Small molecules identified in tissues of the moss Physcomitrium patens

Physcomitrium patens (formerly Physcomitrella patens) is a moss widely used as a model plant. Material from several of its tissues was pooled and analysed by liquid chromatography with tandem mass spectrometry. Compounds were named by matching their fragmentation spectra to reference libraries, and redundant spectra were removed.

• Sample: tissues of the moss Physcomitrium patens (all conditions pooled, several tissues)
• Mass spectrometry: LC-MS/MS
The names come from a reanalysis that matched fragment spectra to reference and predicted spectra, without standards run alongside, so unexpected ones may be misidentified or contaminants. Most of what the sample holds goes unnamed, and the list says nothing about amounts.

• 5'-Methylthioadenosine
• FA 18:4;O
• gamma-Glutamylcysteine
• Glutamine
• Glycerophosphocholine
• Histidine
• Loliolide
• N6,N6,N6-Trimethyllysine
• N6-Threonylcarbamoyladenosine
• Pantothenic acid
• Phosphocholine
• Proline
• Riboflavin
• S-Adenosylhomocysteine
• S-Methylmethionine
• Thiamine
• Tryptophan

Several of the identified compounds belong to sulfur and methyl-group metabolism: S-adenosylhomocysteine and 5'-methylthioadenosine are by-products of SAM-dependent methylation and polyamine synthesis, S-methylmethionine is a plant-specific methionine derivative, and gamma-glutamylcysteine is the direct precursor of glutathione. The B vitamins thiamine, riboflavin and pantothenic acid were also matched, along with loliolide, a breakdown product of carotenoids. Identification rests on spectral library matches alone, so individual names should be treated as tentative.